== Slc12a6 (Solute carrier family 12 member 6) in Mus musculus ==

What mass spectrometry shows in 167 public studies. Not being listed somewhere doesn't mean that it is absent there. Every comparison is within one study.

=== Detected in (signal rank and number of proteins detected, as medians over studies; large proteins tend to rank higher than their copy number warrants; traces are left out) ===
thalamus — no. 1500 of 8800 (1 study)
hypothalamus — no. 1600 of 6700 (4 studies, 750 to 3300)
kidney tubules — no. 1700 of 6100 (2 studies, 1600 to 1800)
prefrontal cortex — no. 1900 of 5600 (4 studies, 1800 to 2200)
colon epithelium (Mus musculus with Citrobacter rodentium) — no. 2000 of 6300 (1 study)
frontal cortex — no. 1900 of 5400 (2 studies)
colon epithelial cells — no. 2200 of 6800 (3 studies, 1400 to 3400)
preosteoclasts — no. 2000 of 5600 (1 study)
striatum — no. 2200 of 6500 (5 studies, 530 to 2800)
colon (Mus musculus with Citrobacter rodentium) — no. 1900 of 4700 (1 study)
spinal cord — no. 2000 of 5400 (2 studies, 1800 to 2200)
IMG microglial cells — no. 2500 of 7700 (2 studies, 2100 to 2900)
B cells — no. 2400 of 6800 (2 studies, 2000 to 2700)
nucleus accumbens — no. 2200 of 5400 (1 study)
cultured hippocampal neurons — no. 2000 of 4400 (1 study)
spleen B cells — no. 2500 of 5900 (2 studies, 2300 to 2600)
liver sinusoidal endothelial cells — no. 2600 of 6500 (1 study)
cerebellum — no. 2600 of 6000 (2 studies, 2100 to 3100)
Hoxb8-derived neutrophils — no. 2100 of 3900 (1 study)
hippocampus — no. 2600 of 5200 (11 studies, middle half 2200 to 2800)
cultured microglia — no. 3000 of 7000 (1 study)
kidney — no. 2700 of 5800 (14 studies, middle half 2000 to 3100)
brain — no. 2800 of 6000 (19 studies, middle half 2400 to 3600)
spinal cord macrophages — no. 3300 of 8400 (1 study)
mast cells — no. 3000 of 6600 (1 study)
bone marrow neutrophils — no. 2400 of 4100 (2 studies, 2200 to 2500)
MII oocytes — no. 2700 of 5200 (2 studies, 2300 to 3100)
blood basophils — no. 2300 of 3700 (1 study)
oocytes — no. 2300 of 3800 (2 studies, 2000 to 2600)
microglia — no. 3000 of 6300 (5 studies, 2400 to 5600)
retina — no. 3000 of 6100 (5 studies, 2500 to 3400)
cerebral cortex — no. 2700 of 5000 (9 studies, middle half 2300 to 3300)
bone marrow-derived macrophages — no. 3100 of 6300 (5 studies, 2700 to 4200)
late 1-cell embryo — no. 2800 of 5200 (2 studies, 2300 to 3400)
lung neutrophils — no. 2500 of 4000 (2 studies, 2300 to 2700)
peritoneal macrophages — no. 3300 of 6800 (1 study)
ML-1 cells — no. 3300 of 7000 (1 study)
distal colon — no. 3100 of 6000 (1 study)
bone marrow pro/pre-B cells — no. 2600 of 4200 (1 study)
late 2-cell embryo — no. 3000 of 5200 (2 studies, 2900 to 3000)
ileum — no. 3200 of 6100 (1 study)
cortex — no. 2700 of 4200 (1 study)
glomerular endothelial cells — no. 2700 of 4000 (1 study)
small intestine epithelium — no. 3000 of 4900 (1 study)
jejunum — no. 3700 of 7600 (2 studies, 3200 to 4300)
blood myeloid cells — no. 3300 of 6000 (1 study)
testis — no. 4100 of 8600 (1 study)
neural retina — no. 3500 of 6200 (2 studies, 2600 to 4500)
full-grown oocytes — no. 2900 of 4200 (1 study)
Th2 cells — no. 3800 of 7100 (1 study)
lung — no. 4000 of 7400 (4 studies, 2400 to 5600)
liver-recruited macrophages — no. 3200 of 4600 (1 study)
proximal colon — no. 3600 of 5900 (1 study)
intestinal epithelial cells — no. 4000 of 7300 (1 study)
splenic red pulp macrophages — no. 3900 of 6400 (1 study)
lung fibroblasts — no. 4100 of 7100 (1 study)
BMA3.1A7 cells — no. 3700 of 5500 (1 study)
heart left ventricle — no. 3600 of 5100 (1 study)
forebrain — no. 4300 of 7600 (1 study)
glomeruli — no. 5000 of 9700 (1 study)
thymus — no. 4500 of 8000 (1 study)
RAW264.7 cells — no. 4000 of 6200 (1 study)
J774A.1 cells — no. 4000 of 5900 (1 study)
mini-oocytes — no. 4100 of 6000 (1 study)
BV-2 cells — no. 4700 of 8100 (1 study)
CD4+ T cells — no. 4400 of 7100 (3 studies, 3700 to 4500)
brain endothelial cells — no. 4600 of 7200 (1 study)
colon — no. 4800 of 7500 (3 studies, 1900 to 4800)
hematopoietic progenitor cells — no. 4500 of 6600 (1 study)
pancreas — no. 5000 of 7900 (1 study)
kidney glomerulus — no. 5300 of 8800 (1 study)
pancreatic cancer cells — no. 4800 of 7100 (1 study)
blood progenitor cells — no. 5300 of 8300 (1 study)
primary neurons — no. 5700 of 9200 (1 study)
spleen — no. 5300 of 8100 (5 studies, 2300 to 5500)
intestine — no. 5400 of 8000 (1 study)
MIN6 cells — no. 5600 of 8300 (1 study)
hepatoma cells — no. 6000 of 8600 (1 study)

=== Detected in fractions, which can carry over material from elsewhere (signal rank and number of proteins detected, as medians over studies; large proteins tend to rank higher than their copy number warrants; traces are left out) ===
cerebral cortex, synaptosomes — no. 180 of 8100 (1 study)
striatum, synaptosomes — no. 420 of 7800 (1 study)
cerebral cortex, cytosol — no. 460 of 8200 (1 study)
M1 myeloid leukemia cells, cell surface — no. 180 of 800 (1 study)
hippocampus, cytosol — no. 580 of 7800 (1 study)
embryonic stem cells, cell surface — no. 250 of 1000 (1 study)
brain, membranes — no. 640 of 4300 (2 studies, 580 to 700)
kidney, integral membranes — no. 420 of 1700 (1 study)
intestine, integral membranes — no. 540 of 1900 (1 study)
cerebral cortex, synaptoneurosomes — no. 1200 of 8600 (1 study)
retina, membranes — no. 1200 of 4200 (1 study)
bone marrow, membranes — no. 1700 of 8500 (1 study)

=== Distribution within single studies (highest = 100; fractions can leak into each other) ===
cultured microglia 100, BV-2 cells 32, microglia 18
kidney 100, brain 70, liver 32
dorsal spinal cord 100, sciatic nerve 34, dorsal root ganglion 21
fractions of 4T1 cells: motile vesicles 100, blebbisomes 56, 2800 g pellet 42, large extracellular vesicles 39, down to small extracellular vesicles 32

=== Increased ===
splenic B cells from Cd23-cre mice activated for 24 h on CD40L-expressing feeder cells with IL-4 | Eif4a1 knockout vs wild type | 1.8x (n=3)
primary B cells from mouse lymph nodes | MYCi361 vs untreated, both activated | 1.6x (n=3)
brain of C57BL/6J mice | 4 weeks vs 1 week of age | 3.2x (n=9)
neutrophils differentiated from mouse Hoxb8 cells for 4 days vs mouse Hoxb8 cell-derived progenitors, before differentiation | day 4 neutrophils vs day 0 progenitors, control cells | 7.4x (n=3)
kidney of C57BL/6J mice | 4 weeks vs 1 week of age | 2.6x (n=10)
back skin of adult mice | zileuton vs vehicle gel, both with imiquimod | 2.2x (n=6)
spleen of C57BL/6J mice | 4 weeks vs 1 week of age | 1.5x (n=10)

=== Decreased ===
primary B cells from mouse lymph nodes, activated in culture | LPS + IL-4 stimulation vs naive | 4.4x (n=3)
primary B cells from mouse lymph nodes | activated vs naive | 3.7x (n=3)
CD19+ B cells sorted from lymph nodes of adult C57BL/6 mice | LPS and IL-4 (24 h) vs naive | 2.3x (n=3)
B cells purified from lymph nodes of adult C57BL/6 mice | anti-CD40 + IL-4 (40 h) vs naive | 2.8x (n=3)
B cells purified from lymph nodes of adult C57BL/6 mice | anti-IgM (40 h) vs naive | 2.3x (n=3)
B cells purified from lymph nodes of adult C57BL/6 mice | anti-IgM + anti-CD40 (40 h) vs naive | 4.3x (n=3)
B cells purified from lymph nodes of adult C57BL/6 mice | anti-IgM + anti-CD40 + IL-4 (40 h) vs naive | 3.8x (n=3)
B cells purified from lymph nodes of adult C57BL/6 mice | anti-IgM + IL-4 (40 h) vs naive | 3.5x (n=3)
sorted CD45-intermediate B220-intermediate IgM-negative pro- and pre-B cell precursors from bone marrow of mice | leukemia with homozygous mutant IL7R vs control pro/pre-B cells | 2.3x (n=3)
EpCAM+ colonic epithelial cells sorted from distal colon of C57BL/6 mice | wild-type C. rodentium-attached cells (6 dpi) vs uninfected | 2x (n=3)
EpCAM+ colonic epithelial cells sorted from distal colon of C57BL/6 mice | CRM12 C. rodentium-attached cells (6 dpi) vs uninfected | 1.7x (n=3)
immortalized mouse macrophages with CRISPR MARCKS knockout | LPS (24 h) vs untreated, in MARCKS knockout cells | 2x (n=3)
intestinal epithelial cells isolated from the colon of mice | wild-type Citrobacter rodentium infection vs uninfected | 1.7x (n=2)
kidney of adult mice | unilateral ureteral obstruction vs sham operation | 4.2x (n=5)
oocyte-like cells (mini-oocytes) induced in culture from mouse embryonic stem cells vs fully grown oocytes collected from ovaries of mice | 4F mini-oocytes (day 21) vs in vivo fully grown oocytes | 1.8x (n=3)
oocyte-like cells (mini-oocytes) induced in culture from mouse embryonic stem cells vs fully grown oocytes collected from ovaries of mice | 8F mini-oocytes (day 21) vs in vivo fully grown oocytes | 2.4x (n=3)
mouse RAW264.7 macrophage cell line | IFN-γ and LPS (24 h) vs untreated | 2.6x (n=3, technical repeats)

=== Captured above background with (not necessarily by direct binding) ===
biotin-labeled proteins enriched from mouse cerebellum after in vivo photo-proximity labeling with GRID2 nanobody Nb381-DBF and labeling reagent 3 (Hyd-PEG4-dBt) | light irradiation (100 mA) vs no light | 2.1x (n=2)

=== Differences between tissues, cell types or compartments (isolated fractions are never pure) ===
extracellular vesicles from mouse 4T1 breast cancer cells | MoVes vs small EVs | 3.5x higher (n=3)
extracellular vesicles from mouse 4T1 breast cancer cells | MoVes vs large EVs | 2.2x higher (n=3)
Mus musculus synaptic membranes | cerebellum vs hippocampus, males | 1.9x higher (n=4)
Mus musculus | dorsal spinal cord vs dorsal root ganglia | 4.6x higher (n=6)
Mus musculus | kidney vs brain | 1.4x higher (n=2)
Mus musculus nuclear extract | kidney vs liver, ZT7 | quantified only in Kidney ZT7 (n=3)
Mus musculus nuclear extract | kidney vs liver, ZT10 | quantified only in Kidney ZT10 (n=3)
Mus musculus | liver vs brain | 2.2x lower (n=2)
Mus musculus | podocytes vs endothelial cells | quantified only in endothelial (n=5)

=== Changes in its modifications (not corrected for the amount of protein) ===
S1023 phosphorylation (Q924N4): cortex of 4-6 week-old mice | TrkC D240A;D242A knock-in vs wild type | 1.4x higher (n=4)
S1029 phosphorylation (Q924N4): mouse Ba/F3 pro-B cells expressing JAK2 | ruxolitinib and EPO vs EPO alone, wild-type JAK2 | 1.8x lower (n=4)
S1029 phosphorylation (Q924N4): mouse Ba/F3 pro-B cells expressing JAK2 V617F | MEK inhibitor vs DMSO | quantified only in DMSO (n=4)
S1029 phosphorylation (Q924N4): mouse embryonic stem cells (E14TG2a) differentiated towards epiblast-like cells | 30 min of epiblast-like cell induction vs untreated | 4x higher (n=4)
S1029 phosphorylation (Q924N4): Erk1-knockout, Erk2-null mouse embryonic stem cells expressing analogue-sensitive Erk2 Q103A and inducible cRAF-ErT2 | 4OHT induction of cRAF-ErT2 (2 h) vs non-induced, both with DMSO | 4.5x higher (n=3)
S1029 phosphorylation (Q924N4): Erk1-knockout, Erk2-null mouse embryonic stem cells expressing analogue-sensitive Erk2 Q103A and inducible cRAF-ErT2 | 1-NM-PP1 vs DMSO pretreatment, both with 4OHT induction | 3.8x lower (n=3)
S1029 and/or S1032 phosphorylation (Q924N4): quiescent primary lung fibroblasts from mice, grown to confluence in culture | 32 °C vs 37 °C, both in 350 mOsm/l medium | 1.5x lower (n=2)
S1032 phosphorylation (Q924N4): mouse Ba/F3 pro-B cells expressing JAK2 | ruxolitinib and EPO vs EPO alone, wild-type JAK2 | 1.8x lower (n=4)
S1032 phosphorylation (Q924N4): mouse embryonic stem cells (E14TG2a) differentiated towards epiblast-like cells | 30 min of epiblast-like cell induction vs untreated | 4.7x higher (n=4)
S1032 phosphorylation (Q924N4): mouse embryonic stem cells (E14TG2a) differentiated towards epiblast-like cells | 1 h of epiblast-like cell induction vs untreated | 3.4x higher (n=4)
S1032 phosphorylation (Q924N4): Erk1-knockout, Erk2-null mouse embryonic stem cells expressing analogue-sensitive Erk2 Q103A and inducible cRAF-ErT2 | 4OHT induction of cRAF-ErT2 (2 h) vs non-induced, both with DMSO | 2x higher (n=3)
S1032 phosphorylation (Q924N4): Erk1-knockout, Erk2-null mouse embryonic stem cells expressing analogue-sensitive Erk2 Q103A and inducible cRAF-ErT2 | 1-NM-PP1 vs DMSO pretreatment, both with 4OHT induction | 1.7x lower (n=3)
S1064 phosphorylation (Q924N4): cultured hippocampal neurons from mouse embryos (DIV21) | high KCl (56 mM, 5 min) vs low KCl (5.6 mM, 5 min) | 1.4x lower (n=4)
S29 phosphorylation (Q924N4): mouse Ba/F3 pro-B cells expressing JAK2 | ruxolitinib and EPO vs EPO alone, wild-type JAK2 | 2.9x higher (n=4)
S32 phosphorylation (Q924N4): mouse 3T3-L1 adipocytes differentiated in culture | insulin (100 nM, 10 min) vs no insulin, in MPQ-treated cells | 2.6x higher (n=4)
S32 phosphorylation (Q924N4): mouse Ba/F3 pro-B cells expressing JAK2 | ruxolitinib and EPO vs EPO alone, wild-type JAK2 | 2.9x higher (n=4)
S32 phosphorylation (Q924N4): cultured hippocampal neurons from mouse embryos (DIV21) | high KCl (56 mM, 5 min) vs low KCl (5.6 mM, 5 min) | 1.5x lower (n=4)
S96 phosphorylation (Q924N4): mouse Ba/F3 pro-B cells expressing JAK2 | JAK2 V617F vs wild-type JAK2, both untreated | 2x lower (n=4)
S96 phosphorylation (Q924N4): mouse Ba/F3 pro-B cells expressing JAK2 | EPO vs untreated, wild-type JAK2 | 1.8x lower (n=4)
T1048 phosphorylation (Q924N4): cultured hippocampal neurons from mouse embryos (DIV21) | high KCl (56 mM, 5 min) vs low KCl (5.6 mM, 5 min) | 1.5x lower (n=4)